## Splicing factor U2AF subunit (U2AF2) in Sus scrofa

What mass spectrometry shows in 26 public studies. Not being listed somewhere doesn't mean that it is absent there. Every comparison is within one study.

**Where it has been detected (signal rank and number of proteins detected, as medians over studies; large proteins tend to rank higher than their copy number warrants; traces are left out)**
  pancreatic ductal organoids: rank 320 of 8300 (1 study)
  ileum: rank 360 of 3300 (1 study)
  pituitary gland: rank 610 of 6400 (1 study)
  lung: rank 520 of 4200 (2 studies, 510 to 520)
  airway leukocytes: rank 410 of 2400 (1 study)
  lung: rank 450 of 2800 (2 studies, 120 to 780)
  pancreas: rank 720 of 6500 (2 studies, 670 to 760)
  duodenum: rank 570 of 3500 (1 study)
  stomach pylorus: rank 530 of 3000 (1 study)
  proximal colon: rank 610 of 3500 (1 study)
  IPEC-J2 cells: rank 480 of 2000 (1 study)
  granulosa cells: rank 590 of 3100 (1 study)
  jejunum: rank 670 of 3500 (1 study)
  stomach fundus: rank 590 of 2400 (1 study)
  IPEC-J2 cells (Sus scrofa with Salmonella enterica): rank 590 of 2100 (1 study)
  anterior pituitary cells: rank 1100 of 6400 (1 study)
  liver: rank 1000 of 5600 (1 study)
  breast: rank 650 of 2200 (1 study)
  lung lower lobe: rank 810 of 3200 (1 study)
  lung upper lobe: rank 820 of 2900 (1 study)
  glomerulus: rank 670 of 1400 (1 study)
  small intestine submucosa: rank 690 of 1300 (1 study)
  artery: rank 880 of 2100 (1 study)
  endometrium: rank 1400 of 5100 (1 study)
  vocal fold: rank 880 of 1600 (1 study)
  heart left ventricle: rank 1400 of 3500 (1 study)
  longissimus dorsi muscle: rank 1700 of 5100 (1 study)
  jejunum: rank 860 of 1300 (1 study)
  cecum: rank 1500 of 3500 (1 study)
  kidney: rank 1600 of 3300 (1 study)
  fermented sausage (Sus scrofa with Lactococcus lactis): rank 1200 of 1900 (1 study)
  heart: rank 1400 of 2400 (1 study)
  cerebral cortex: rank 2400 of 4600 (1 study)
  skeletal muscle: rank 2000 of 3000 (1 study)
  caudate nucleus: rank 2600 of 5100 (1 study)
  distal colon: rank 2200 of 3200 (1 study)

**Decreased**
  6 months vs 0 months old, large-body Lijiang pigs, in longissimus dorsi muscle of large-body Lijiang pigs: 1.8x (n=3)